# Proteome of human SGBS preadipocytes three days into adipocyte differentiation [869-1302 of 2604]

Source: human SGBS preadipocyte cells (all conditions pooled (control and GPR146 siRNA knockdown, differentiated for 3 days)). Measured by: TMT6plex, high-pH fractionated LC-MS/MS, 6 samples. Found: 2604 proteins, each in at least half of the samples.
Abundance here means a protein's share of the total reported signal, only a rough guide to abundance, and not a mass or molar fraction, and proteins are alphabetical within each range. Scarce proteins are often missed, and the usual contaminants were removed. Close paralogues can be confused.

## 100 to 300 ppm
gene,accession
ABCA8,O94911
ABCC1,P33527
ABCF2,Q9UG63
ACACA,Q13085
ACADM,P11310
ACAT2,Q9BWD1
ACBD3,Q9H3P7
ACOT2,P49753
ACOX1,Q15067
ACSL4,O60488
ACSS2,Q9NR19
ADAR,P55265
ADD1,P35611
ADI1,Q9BV57
ADSS2,P30520
AGK,Q53H12
AHSA1,O95433
AIFM1,O95831
AIP,O00170
ALDH4A1,P30038
ALDOC,P09972
ANKFY1,Q9P2R3
ANO10,Q9NW15
ANXA7,P20073
AOC3,Q16853
AP1G1,O43747
AP2M1,Q96CW1
APPL2,Q8NEU8
APRT,P07741
ARFGAP1,Q8N6T3
ARFGAP3,Q9NP61
ARHGEF7,Q14155
ARL8A,Q96BM9
ARPC1B,O15143
ARPC4,P59998
ATAD1,Q8NBU5
ATP1B3,P54709
ATP5F1D,P30049
ATP5PO,P48047
ATP6V1A,P38606
ATP6V1B2,P21281
ATP6V1C1,P21283
ATP6V1E1,P36543
ATP6V1G1,O75348
BAX,Q07812
BCLAF1,Q9NYF8
BPNT1,O95861
C1QBP,Q07021
CAPG,P40121
CAPNS1,P04632
CASP3,P42574
CAVIN2,O95810
CAVIN3,Q969G5
CCAR2,Q8N163
CD151,P48509
CD248,Q9HCU0
CDK5RAP3,Q96JB5
CDV3,Q9UKY7
CEP170,Q5SW79
CES1,P23141
CHID1,Q9BWS9
CHMP4B,Q9H444
CHP1,Q99653
CIRBP,Q14011
CISD2,Q8N5K1
CKB,P12277
CLINT1,Q14677
CLTA,P09496
CLTB,P09497
CNBP,P62633
CNN3,Q15417
CNP,P09543
COL5A2,P05997
COMT,P21964
COPS2,P61201
CPNE1,Q99829
CPNE3,O75131
CPPED1,Q9BRF8
CRIP2,P52943
CTHRC1,Q96CG8
CTSA,P10619
CUL5,Q93034
CYB5A,P00167
CYBC1,Q9BQA9
CYBRD1,Q53TN4
CYCS,P99999
CYFIP1,Q7L576
CYRIB,Q9NUQ9
CZIB,Q9NWV4
DAB2,P98082
DAP,P51397
DCTN2,Q13561
DDAH1,O94760
DDAH2,O95865
DDX5,P17844
DHCR24,Q15392
DHX15,O43143
DNAJA1,P31689
DNAJB4,Q9UDY4
DNAJC3,Q13217
DPYSL3,Q14195
DRG2,P55039
DSTN,P60981
ECHDC1,Q9NTX5
ECI1,P42126
EFTUD2,Q15029
EIF1AX,P47813
EIF2AK2,P19525
EIF3I,Q13347
EIF3M,Q7L2H7
EIF4A2,Q14240
EIF4H,Q15056
ELAVL1,Q15717
ELMO2,Q96JJ3
EMC1,Q8N766
ENO2,P09104
EPN1,Q9Y6I3
EPS15L1,Q9UBC2
EPS8,Q12929
ERH,P84090
ERLEC1,Q96DZ1
ESYT2,A0FGR8
EXOC4,Q96A65
FADS1,O60427
FAF2,Q96CS3
FAHD2A,Q96GK7
FARSB,Q9NSD9
FAS,P25445
FDPS,P14324
FDXR,P22570
FHL1,Q13642
FKBP11,Q9NYL4
FKBP14,Q9NWM8
FLII,Q13045
FLOT2,Q14254
FTSJ3,Q8IY81
FUS,P35637
FXR1,P51114
GALK1,P51570
GBF1,Q92538
GBP1,P32455
GCLM,P48507
GET3,O43681
GGH,Q92820
GLB1,P16278
GLRX3,O76003
GM2A,P17900
GMPR2,Q9P2T1
GMPS,P49915
GNAS,Q5JWF2
GNB2,P62879
GNG12,Q9UBI6
GNPDA1,P46926
GPC1,P35052
GPD2,P43304
GPS1,Q13098
GSR,P00390
GUK1,Q16774
H1-2,P16403
H6PD,O95479
HEBP2,Q9Y5Z4
HERC4,Q5GLZ8
HM13,Q8TCT9
HMGA1,P17096
HMGB1,P09429
HNRNPAB,Q99729
HNRNPD,Q14103
HNRNPH3,P31942
HP1BP3,Q5SSJ5
HS1BP3,Q53T59
HSD17B12,Q53GQ0
HSPB6,O14558
HSPH1,Q92598
HTATSF1,O43719
HTRA1,Q92743
IDE,P14735
IDH3A,P50213
IFI16,Q16666
ILF2,Q12905
ILK,Q13418
ILVBL,A1L0T0
INF2,Q27J81
IPO9,Q96P70
ISG15,P05161
ITGA2,P17301
ITPA,Q9BY32
KHSRP,Q92945
KPNA3,O00505
KPNA6,O60684
KRT19,P08727
KYAT3,Q6YP21
LACTB,P83111
LAMA4,Q16363
LAMTOR5,O43504
LARP1,Q6PKG0
LIPE,Q05469
LNPEP,Q9UIQ6
LPP,Q93052
LRRFIP1,Q32MZ4
LSM2,Q9Y333
LSM4,Q9Y4Z0
M6PR,P20645
MACF1,Q9UPN3
MANBA,O00462
MARS1,P56192
MAT2A,P31153
MCCC2,Q9HCC0
MCFD2,Q8NI22
MGST1,P10620
MGST3,O14880
MIX23,Q4VC31
MOGS,Q13724
MOV10,Q9HCE1
MRE11,P49959
MRPL11,Q9Y3B7
MRPS22,P82650
MTAP,Q13126
MTR,Q99707
MTURN,Q8N3F0
MXRA7,P84157
MYL9,P24844
NAA10,P41227
NAP1L4,Q99733
NAXE,Q8NCW5
NCLN,Q969V3
NDRG1,Q92597
NDUFA9,Q16795
NDUFAF2,Q8N183
NDUFB11,Q9NX14
NDUFS4,O43181
NEK9,Q8TD19
NENF,Q9UMX5
NHP2,Q9NX24
NIBAN1,Q9BZQ8
NID1,P14543
NIFK,Q9BYG3
NIPSNAP2,O75323
NLN,Q9BYT8
NMT1,P30419
NOLC1,Q14978
NOP56,O00567
NPC2,P61916
NPEPL1,Q8NDH3
NPLOC4,Q8TAT6
NRDC,O43847
NSDHL,Q15738
NSFL1C,Q9UNZ2
NT5C2,P49902
NUMA1,Q14980
OS9,Q13438
OTUB1,Q96FW1
OXCT1,P55809
PABPN1,Q86U42
PACSIN2,Q9UNF0
PAFAH1B2,P68402
PALLD,Q8WX93
PALM2AKAP2,Q9Y2D5
PAPSS1,O43252
PARP1,P09874
PARP4,Q9UKK3
PARVA,Q9NVD7
PBXIP1,Q96AQ6
PCBP2,Q15366
PCK1,P35558
PCMT1,P22061
PCNP,Q8WW12
PCOLCE,Q15113
PDIA5,Q14554
PDLIM5,Q96HC4
PDXDC1,Q6P996
PDXK,O00764
PEBP1,P30086
PFDN5,Q99471
PGK2,P07205
PICALM,Q13492
PLAA,Q9Y263
PMPCA,Q10713
PNN,Q9H307
POGLUT3,Q7Z4H8
PPA2,Q9H2U2
PPIC,P45877
PPP3R1,P63098
PPP5C,P53041
PRDX4,Q13162
PRDX5,P30044
PRKACA,P17612
PRKAR2A,P13861
PRKG1,Q13976
PRMT5,O14744
PRPF19,Q9UMS4
PRPF8,Q6P2Q9
PRXL2A,Q9BRX8
PSMA2,P25787
PSMA6,P60900
PSMB2,P49721
PSMB3,P49720
PSMB7,Q99436
PSMD14,O00487
PSMD7,P51665
PSPH,P78330
PTK7,Q13308
PTMA,P06454
PTPA,Q15257
PTPN11,Q06124
PTRHD1,Q6GMV3
PUF60,Q9UHX1
PURB,Q96QR8
PXN,P49023
QNG1,Q5T6V5
RAB10,P61026
RAB13,P51153
RAB1B,Q9H0U4
RAB3GAP1,Q15042
RAB5B,P61020
RAD50,Q92878
RAI14,Q9P0K7
RAN,P62826
RANBP1,P43487
RBM39,Q14498
RECQL,P46063
RFTN1,Q14699
RHOA,P61586
RMDN1,Q96DB5
RNF213,Q63HN8
RPL10,P27635
RPL22,P35268
RPL27A,P46776
RPL28,P46779
RPL32,P62910
RPL8,P62917
RPS13,P62277
RPS15,P62841
RPS16,P62249
RPS5,P46782
RRAGC,Q9HB90
RRAS2,P62070
RRS1,Q15050
S100A10,P60903
S100A4,P26447
SACM1L,Q9NTJ5
SAE1,Q9UBE0
SAP18,O00422
SAR1A,Q9NR31
SART3,Q15020
SCFD1,Q8WVM8
SCRN1,Q12765
SDHA,P31040
SDHB,P21912
SEC24D,O94855
SEC61B,P60468
SEC63,Q9UGP8
SF3A2,Q15428
SF3B1,O75533
SF3B2,Q13435
SH3BGRL3,Q9H299
SH3GL1,Q99961
SH3PXD2B,A1X283
SHC1,P29353
SKIC3,Q6PGP7
SLC16A1,P53985
SLC25A3,Q00325
SLK,Q9H2G2
SMARCC2,Q8TAQ2
SNAP23,O00161
SNTB2,Q13425
SNX6,Q9UNH7
SOAT1,P35610
SQOR,Q9Y6N5
SQSTM1,Q13501
SRM,P19623
SRP9,P49458
SRRM2,Q9UQ35
SRSF10,O75494
SRSF2,Q01130
SRSF5,Q13243
ST13,P50502
STMN1,P16949
STRAP,Q9Y3F4
STT3B,Q8TCJ2
SUCLG1,P53597
SUPT16H,Q9Y5B9
SURF4,O15260
SWAP70,Q9UH65
SYAP1,Q96A49
SYNPO2,Q9UMS6
TARDBP,Q13148
TCEA1,P23193
TCEAL3,Q969E4
TECR,Q9NZ01
TES,Q9UGI8
TFAM,Q00059
TGOLN2,O43493
THOP1,P52888
TIMM9,Q9Y5J7
TM9SF2,Q99805
TMEM109,Q9BVC6
TMEM165,Q9HC07
TMEM263,Q8WUH6
TMPO,P42167
TMT1A,Q9H8H3
TMX3,Q96JJ7
TOM1,O60784
TOMM22,Q9NS69
TOMM70,O94826
TP53BP1,Q12888
TP53I3,Q53FA7
TPM1,P09493
TRIOBP,Q9H2D6
TRIP10,Q15642
TTC1,Q99614
TUBB3,Q13509
TWF1,Q12792
UBA3,Q8TBC4
UBE2K,P61086
UBE2V1,Q13404
UBQLN1,Q9UMX0
UBR4,Q5T4S7
UBXN1,Q04323
UCHL3,P15374
UNC45A,Q9H3U1
UQCC2,Q9BRT2
UQCRB,P14927
UQCRC2,P22695
UTRN,P46939
VASN,Q6EMK4
VASP,P50552
VPS33B,Q9H267
WFS1,O76024
XPNPEP1,Q9NQW7
XPOT,O43592
YBX3,P16989
YES1,P07947
YKT6,O15498
ZRANB2,O95218